**Homo sapiens ERAP1 Endoplasmic reticulum aminopeptidase 1 (entries 1 to 263 of 1055)**

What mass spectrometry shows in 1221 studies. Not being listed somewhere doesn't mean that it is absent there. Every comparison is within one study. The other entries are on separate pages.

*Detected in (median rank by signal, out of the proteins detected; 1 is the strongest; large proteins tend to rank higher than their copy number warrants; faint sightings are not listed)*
• HBLAK cells  no. 85 of 2400 (1 study)
• pleura  no. 150 of 5500 (1 study)
• acute myeloid leukemia cells  no. 130 of 4300 (1 study)
• pericytes  no. 180 of 6500 (1 study)
• stool  no. 46 of 370 (1 study)
• pericytes (Homo sapiens with Severe acute respiratory syndrome coronavirus 2)  no. 220 of 6500 (1 study)
• pericytes (Homo sapiens with Human immunodeficiency virus 1 with Severe acute respiratory syndrome coronavirus 2)  no. 230 of 6500 (1 study)
• synovial membrane  no. 260 of 7000 (1 study)
• DKFZ-BT66 cells  no. 240 of 5700 (1 study)
• N/TERT-1 keratinocytes  no. 280 of 6900 (1 study)
• choroid plexus organoids  no. 330 of 6300 (1 study)
• MDA-MB-231-LM2 cells  no. 320 of 5600 (1 study)
• NALM-6 cells  no. 390 of 8100 (1 study)
• OCI-Ly1 cells  no. 390 of 7900 (1 study)
• mature monocyte-derived dendritic cells (Homo sapiens with human herpesvirus 1)  no. 270 of 3800 (1 study)
• mesangial cells  no. 370 of 6800 (1 study)
• AML blasts  no. 350 of 5800 (2 studies, 180 to 520)
• DKFZ-BT40 cells  no. 350 of 5600 (1 study)
• KYSE-270 cells  no. 420 of 8300 (1 study)
• internal thoracic artery endothelial cells  no. 260 of 3000 (1 study)
• RC-K8 cells  no. 420 of 7800 (1 study)
• mature monocyte-derived dendritic cells  no. 310 of 3800 (1 study)
• astrocytes (Homo sapiens with Human immunodeficiency virus 1 with Severe acute respiratory syndrome coronavirus 2)  no. 380 of 5600 (1 study)
• monocyte-derived mature dendritic cells (Homo sapiens with Human alphaherpesvirus 1)  no. 320 of 3900 (1 study)
• TEX cells  no. 430 of 6800 (1 study)
• peripheral blood mononuclear cells  no. 410 of 5900 (5 studies, 270 to 1600)
• adipocytes  no. 320 of 3700 (2 studies, 290 to 350)
• bone marrow plasma cells  no. 380 of 4900 (2 studies, 250 to 500)
• astrocytes (Homo sapiens with Severe acute respiratory syndrome coronavirus 2)  no. 400 of 5600 (1 study)
• cancer-associated fibroblasts  no. 450 of 6700 (2 studies, 400 to 510)
• cultured adipocytes  no. 440 of 6000 (1 study)
• blood platelets  no. 290 of 2600 (4 studies, 200 to 990)
• macrophages  no. 350 of 3600 (2 studies, 280 to 430)
• fibroblasts (Homo sapiens with Human betaherpesvirus 5)  no. 490 of 6900 (1 study)
• lymphoblastoid cells  no. 370 of 3600 (2 studies, 140 to 590)
• LM2 cells  no. 540 of 7400 (1 study)
• endothelial cells  no. 420 of 4300 (1 study)
• osteoblasts  no. 540 of 7100 (1 study)
• cervical squamous cell carcinoma cells  no. 520 of 6300 (1 study)
• iPSC-derived endothelial cells  no. 530 of 6700 (1 study)
• CD8+ T cell clones  no. 360 of 2800 (1 study)
• CD4+CCR6+ T cells  no. 480 of 5000 (1 study)
• monocyte-derived mature dendritic cells  no. 420 of 3900 (1 study)
• peripheral blood leukemia cells  no. 520 of 5600 (3 studies, 340 to 710)
• JJN-3 cells  no. 640 of 8400 (1 study)
• CD34+ bone marrow cells  no. 450 of 4100 (1 study)
• SeAx cells  no. 420 of 3500 (1 study)
• CD4+ T cells  no. 620 of 7700 (3 studies, 620 to 880)
• MOLT-4 cells  no. 530 of 5600 (2 studies, 410 to 660)
• placenta barrier model  no. 600 of 7000 (1 study)
• ileum  no. 440 of 3500 (1 study)
• proximal tubular epithelial cells  no. 590 of 6400 (1 study)
• HFFF-TERT fibroblasts (Homo sapiens with human cytomegalovirus)  no. 570 of 5800 (1 study)
• renal proximal tubular epithelial cells (Homo sapiens with BK polyomavirus)  no. 650 of 7500 (1 study)
• skin-derived mast cells  no. 480 of 4100 (1 study)
• PNT1A cells  no. 550 of 5300 (1 study)
• THP-1 macrophages (Homo sapiens with Vaccinia virus)  no. 640 of 7200 (1 study)
• renal proximal tubular epithelial cells  no. 670 of 7500 (1 study)
• KBM-7 cells  no. 670 of 7500 (1 study)
• NCI-H929 cells  no. 750 of 8500 (1 study)
• SU.86.86 cells  no. 730 of 7900 (1 study)
• NCI-H292 cells  no. 370 of 2000 (1 study)
• cerebral thrombus  no. 190 of 530 (1 study)
• Huh7 cells (Homo sapiens with MERS coronavirus)  no. 690 of 6900 (1 study)
• peripheral blood AML blasts  no. 620 of 5500 (1 study)
• ME-1 cells  no. 640 of 5800 (1 study)
• CD4+ CAR-T cells  no. 600 of 5100 (1 study)
• SW1463 cells  no. 780 of 8600 (1 study)
• HLE-B3 cells  no. 580 of 4600 (1 study)
• memory T cells  no. 630 of 5500 (1 study)
• tear fluid  no. 440 of 2700 (6 studies, 380 to 1900)
• monocytes (Homo sapiens with Zika virus)  no. 460 of 2800 (1 study)
• low-density neutrophils  no. 490 of 3200 (1 study)
• kidney tubular epithelial cells  no. 820 of 9200 (1 study)
• H4 cells  no. 620 of 5100 (1 study)
• metastatic pancreatic ductal adenocarcinoma tumor  no. 730 of 7000 (1 study)
• podocytes  no. 460 of 2700 (2 studies, 400 to 520)
• fibroblasts (Homo sapiens with Murine respirovirus)  no. 760 of 7300 (1 study)
• conventional CD4+ T cells  no. 490 of 3000 (1 study)
• colon mucosa  no. 550 of 3700 (4 studies, 410 to 810)
• HFFF-TERT fibroblasts (Homo sapiens with Human betaherpesvirus 5)  no. 760 of 7000 (2 studies, 470 to 1000)
• temporal artery  no. 590 of 4200 (1 study)
• Panc 10.05 cells  no. 670 of 5500 (1 study)
• CHLA-266 cells  no. 480 of 2700 (1 study)
• giant cell tumor of bone cells  no. 770 of 7000 (1 study)
• subcutaneous adipose tissue  no. 510 of 3100 (4 studies, 270 to 1400)
• monocyte-derived macrophages  no. 570 of 3900 (10 studies, middle half 270 to 720)
• CD8+ CAR-T cells  no. 740 of 6400 (1 study)
• SNU-423 cells  no. 750 of 6600 (1 study)
• cholangiocytes  no. 800 of 7500 (1 study)
• CD3+ T cells  no. 530 of 3100 (1 study)
• skin tumor  no. 770 of 6500 (1 study)
• bladder cancer cell lines  no. 670 of 4900 (1 study)
• mammary epithelial and breast cancer cell lines  no. 630 of 4300 (1 study)
• monocyte-derived mature dendritic cells (Homo sapiens with Human alphaherpesvirus 2)  no. 600 of 3900 (1 study)
• differentiated neural progenitor cells  no. 750 of 5900 (1 study)
• lung microvascular endothelial cells  no. 660 of 4600 (1 study)
• jejunal mucosa  no. 790 of 6400 (1 study)
• TT cells  no. 890 of 8100 (1 study)
• pancreatic duct-like organoids  no. 710 of 5200 (2 studies, 680 to 750)
• platelets  no. 560 of 3100 (7 studies, 410 to 1300)
• iPSC-derived neuronal cells  no. 870 of 7600 (1 study)
• lymphoma cell lines  no. 950 of 9100 (1 study)
• trophectoderm stem cells  no. 550 of 3000 (1 study)
• GAMG cells  no. 840 of 7000 (2 studies, 450 to 1200)
• BT-549 cells  no. 780 of 5900 (4 studies, 580 to 900)
• A2780 cells  no. 870 of 7300 (3 studies, 480 to 1800)
• visceral adipose tissue  no. 480 of 2300 (3 studies, 470 to 840)
• dermal microvascular endothelial cells  no. 840 of 6700 (2 studies, 380 to 1300)
• 1BR3-hTERT cells  no. 880 of 7400 (1 study)
• iPSC-derived neural cells  no. 930 of 8300 (1 study)
• bone marrow  no. 640 of 3800 (2 studies, 410 to 860)
• naive T cells  no. 760 of 5400 (1 study)
• leukemic stem/progenitor cells  no. 910 of 7800 (1 study)
• K029A cells  no. 840 of 6600 (1 study)
• lentoid bodies  no. 970 of 8700 (1 study)
• endothelial colony forming cells  no. 960 of 8300 (1 study)
• EA.hy926 cells  no. 940 of 7900 (2 studies, 930 to 950)
• SCaBER cells  no. 780 of 5400 (1 study)
• HFFF-TERT fibroblasts  no. 880 of 6900 (2 studies, 580 to 1200)
• occipital artery  no. 700 of 4200 (1 study)
• NCI-H1568 cells  no. 920 of 7200 (1 study)
• RS4;11 cells  no. 830 of 5800 (1 study)
• 3D bone model  no. 630 of 3300 (1 study)
• T2 cells  no. 750 of 4700 (1 study)
• Huh7 cells (Homo sapiens with SARS coronavirus)  no. 880 of 6500 (1 study)
• regulatory T cells  no. 610 of 3100 (1 study)
• mobilized peripheral blood CD34+ cells  no. 1000 of 8300 (1 study)
• jejunal enterocytes  no. 890 of 6200 (1 study)
• HFFF-TERT fibroblasts (Homo sapiens with Vaccinia virus)  no. 950 of 6900 (2 studies, 640 to 1300)
• SK-MEL-28 cells  no. 950 of 7000 (2 studies, 840 to 1100)
• SaOS-2 cells  no. 840 of 5400 (2 studies, 700 to 970)
• monocytes  no. 620 of 2900 (4 studies, 490 to 1600)
• placenta  no. 460 of 1600 (3 studies, 280 to 560)
• MRC-5 cells (Homo sapiens with Simian adenovirus Y25 with Severe acute respiratory syndrome coronavirus 2)  no. 890 of 5900 (1 study)
• cultured cancer cells  no. 1100 of 8300 (1 study)
• THP-1 cells (Homo sapiens with Semliki Forest virus)  no. 820 of 4900 (1 study)
• monocyte-derived dendritic cells  no. 540 of 2100 (1 study)
• sputum  no. 550 of 2200 (2 studies, 280 to 820)
• urinary bladder  no. 800 of 4600 (1 study)
• HUVEC-CS cells  no. 920 of 5900 (1 study)
• glioblastoma stem cells  no. 640 of 2900 (2 studies, 370 to 920)
• CD34+ hematopoietic stem/progenitor cells  no. 1000 of 7000 (1 study)
• BT12 cells  no. 580 of 2400 (1 study)
• skin mast cells  no. 650 of 2900 (1 study)
• SF188 cells  no. 630 of 2800 (1 study)
• iris  no. 640 of 2800 (1 study)
• MDA-MB-468 cells  no. 910 of 5600 (5 studies, 210 to 1700)
• osteosarcoma cells  no. 1000 of 7100 (1 study)
• outer annulus fibrosus  no. 470 of 1500 (1 study)
• esophagus  no. 710 of 3400 (5 studies, 550 to 2200)
• mature monocyte-derived dendritic cells (Homo sapiens with human herpesvirus 2)  no. 760 of 3800 (1 study)
• intestinal organoid monolayers (Homo sapiens with microbial community)  no. 970 of 6300 (1 study)
• LX-2 cells  no. 1000 of 7300 (2 studies, 710 to 1400)
• pancreatic tumor  no. 880 of 5100 (4 studies, 440 to 1000)
• CCRF-CEM cells  no. 750 of 3600 (1 study)
• THP-1 macrophages  no. 850 of 4800 (9 studies, middle half 740 to 1000)
• urothelial cells (Homo sapiens with BK polyomavirus)  no. 1100 of 7500 (1 study)
• lung tumor  no. 860 of 4700 (5 studies, 360 to 1900)
• blood outgrowth endothelial cells  no. 1100 of 8300 (1 study)
• cytotrophoblast progenitor cells  no. 680 of 2900 (1 study)
• valve interstitial cells  no. 1100 of 7600 (1 study)
• organotypic epidermis  no. 1000 of 6700 (1 study)
• urothelial cells  no. 1100 of 7500 (1 study)
• inner annulus fibrosus  no. 400 of 970 (1 study)
• iPSC-derived macrophages  no. 860 of 4500 (4 studies, 530 to 1200)
• induced regulatory T cells  no. 760 of 3500 (1 study)
• glioblastoma cells  no. 920 of 5000 (6 studies, 630 to 2500)
• CD8+ T cells  no. 660 of 2600 (3 studies, 580 to 710)
• endometrium  no. 820 of 4000 (1 study)
• liver metastasis  no. 1100 of 7000 (1 study)
• OSU-CLL cells  no. 380 of 840 (1 study)
• colorectal adenoma  no. 940 of 5200 (2 studies, 690 to 1200)
• aortic endothelial cells  no. 1000 of 6100 (2 studies, 750 to 1300)
• thyroid gland  no. 820 of 4000 (3 studies, 810 to 1400)
• patient-derived tumoroids  no. 1100 of 6600 (1 study)
• cardiac endothelial cells  no. 1200 of 8400 (1 study)
• colon  no. 860 of 4300 (8 studies, middle half 720 to 950)
• COR-L24 cells  no. 1200 of 8500 (1 study)
• adipose tissue mast cells  no. 720 of 3000 (1 study)
• OCI-AML2 cells  no. 960 of 5200 (2 studies, 790 to 1100)
• carotid artery  no. 620 of 2200 (1 study)
• intervertebral disc (Homo sapiens with Mycobacterium tuberculosis)  no. 500 of 1400 (1 study)
• skull bone marrow  no. 880 of 4300 (1 study)
• low-grade serous ovarian cancer cells  no. 770 of 3400 (1 study)
• granulosa cells  no. 840 of 4000 (4 studies, 460 to 900)
• KARPAS-45 cells  no. 770 of 3400 (1 study)
• tumor-associated macrophages  no. 910 of 4700 (2 studies, 350 to 1500)
• vertebral bone marrow  no. 370 of 760 (1 study)
• colorectal tumor  no. 860 of 4000 (5 studies, 530 to 1200)
• RPMI-8226 cells  no. 940 of 4900 (3 studies, 940 to 1000)
• CFPAC-1 cells  no. 650 of 2300 (1 study)
• THP-1 cells  no. 900 of 4400 (18 studies, middle half 800 to 1100)
• gingival epithelial cells  no. 460 of 1100 (1 study)
• OVSAHO cells  no. 960 of 5000 (1 study)
• lung endothelial cells  no. 1300 of 8500 (1 study)
• GSC456 glioblastoma stem cells  no. 1100 of 7000 (1 study)
• Calu-3 cells  no. 1200 of 7400 (2 studies, 1100 to 1300)
• HUVEC  no. 1100 of 6300 (6 studies, 400 to 2300)
• intermediate monocytes  no. 880 of 4100 (1 study)
• nasal mucosa  no. 870 of 4000 (1 study)
• JHOC-5 cells  no. 1100 of 6900 (2 studies, 1000 to 1300)
• pancreatic cancer cell lines  no. 820 of 3500 (1 study)
• H292 cells  no. 570 of 1700 (1 study)
• LS1034 cells  no. 1200 of 7900 (1 study)
• fibroblasts (Homo sapiens with human cytomegalovirus)  no. 1200 of 6600 (1 study)
• ovarian carcinoma  no. 940 of 4400 (1 study)
• brain microvascular endothelial cells  no. 1000 of 4900 (5 studies, 860 to 2000)
• H1299 cells  no. 1200 of 7300 (3 studies, 1200 to 1700)
• olfactory mucosa  no. 830 of 3300 (1 study)
• iPSC-derived astrocytes  no. 1200 of 6800 (4 studies, 590 to 2100)
• HFFF2 cells  no. 1200 of 6700 (1 study)
• bone marrow stromal stem cells  no. 870 of 3700 (1 study)
• liver spheroids  no. 870 of 3600 (2 studies, 860 to 870)
• T-ALL cells  no. 990 of 4800 (2 studies, 930 to 1100)
• Huh7 cells (Homo sapiens with Severe acute respiratory syndrome coronavirus 2)  no. 1300 of 7600 (1 study)
• Capan-2 cells  no. 710 of 2400 (3 studies, 660 to 1000)
• liver endothelial cells  no. 1300 of 8400 (1 study)
• SGBS preadipocytes  no. 740 of 2600 (1 study)
• Hep3B2.1-7 cells  no. 1200 of 6600 (1 study)
• dermis  no. 730 of 2500 (2 studies, 280 to 1200)
• microglia  no. 1200 of 7200 (1 study)
• RPTEC/TERT1 cells  no. 850 of 3300 (2 studies, 630 to 1100)
• MM.1S cells  no. 1100 of 5600 (8 studies, middle half 970 to 1200)
• dermal lymphatic endothelial cells  no. 1000 of 4600 (1 study)
• Calu-3 cells (Homo sapiens with Severe acute respiratory syndrome coronavirus 2)  no. 1300 of 7400 (4 studies, 850 to 1900)
• U1 cells (Homo sapiens with Human immunodeficiency virus 1)  no. 1200 of 6400 (1 study)
• aqueous humor  no. 490 of 1100 (3 studies, 440 to 580)
• Jurkat cells  no. 1200 of 6200 (17 studies, middle half 1000 to 1500)
• blood neutrophils  no. 940 of 3900 (8 studies, middle half 760 to 1100)
• iPSC-derived myoblasts  no. 1100 of 5700 (1 study)
• meningioma  no. 600 of 1600 (2 studies, 290 to 920)
• T24 cells  no. 1100 of 5700 (3 studies, 490 to 1500)
• OV231 cells  no. 1300 of 7200 (1 study)
• AML cells  no. 1200 of 5800 (4 studies, 370 to 2200)
• SK-BR-3 cells  no. 1100 of 5600 (1 study)
• tonsil  no. 910 of 3600 (2 studies, 660 to 1200)
• activated CD4+ T cells  no. 890 of 3400 (1 study)
• blood plasma  no. 450 of 880 (4 studies, 130 to 580)
• epidermis  no. 750 of 2400 (2 studies, 480 to 1000)
• Ewing sarcoma cells  no. 1300 of 7300 (1 study)
• craniopharyngioma  no. 920 of 3600 (1 study)
• melanoma  no. 1300 of 7300 (3 studies, 780 to 1500)
• ileal surface epithelium  no. 500 of 1100 (1 study)
• H441 cells  no. 1400 of 7700 (2 studies, 1200 to 1500)
• ALL-SIL cells  no. 890 of 3300 (1 study)
• semen  no. 550 of 1300 (2 studies, 280 to 820)
• MOLT-16 cells  no. 900 of 3400 (1 study)
• glioma stem cells  no. 1300 of 7000 (3 studies, 990 to 4800)
• neutrophils  no. 860 of 3100 (4 studies, 750 to 2400)
• honeycomb cyst airway  no. 920 of 3500 (1 study)
• SET-2 cells  no. 1200 of 5900 (1 study)
• liver  no. 1100 of 4700 (21 studies, middle half 790 to 1300)
• MCF7 and T47D cells  no. 1300 of 7400 (1 study)
• stem cell-derived cardiomyocyte aggregates  no. 980 of 4000 (1 study)
• ovarian tumor  no. 1300 of 7300 (3 studies, 560 to 1400)
• nasal epithelium ALI culture (Homo sapiens with Severe acute respiratory syndrome coronavirus 2)  no. 1000 of 4300 (1 study)
• dental pulp stem cells  no. 1000 of 4400 (1 study)
• colon goblet cells  no. 1300 of 6800 (1 study)
• epidermal keratinocytes  no. 920 of 3400 (2 studies, 900 to 940)
• nasal epithelium ALI culture  no. 1000 of 4300 (1 study)
• olfactory neuroepithelial cells  no. 860 of 2900 (1 study)
• blood serum  no. 360 of 520 (1 study)